== PRXL2A – Uncharacterized protein in Cavia porcellus ==

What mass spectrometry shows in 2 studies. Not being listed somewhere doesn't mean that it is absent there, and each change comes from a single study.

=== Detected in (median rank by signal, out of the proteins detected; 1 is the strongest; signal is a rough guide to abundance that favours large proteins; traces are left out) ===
* retina | no. 1500 of 6600 (1 study)
* cochlea | no. 830 of 1300 (1 study)
* choroid | no. 2700 of 6700 (1 study)
* sclera | no. 2900 of 6100 (1 study)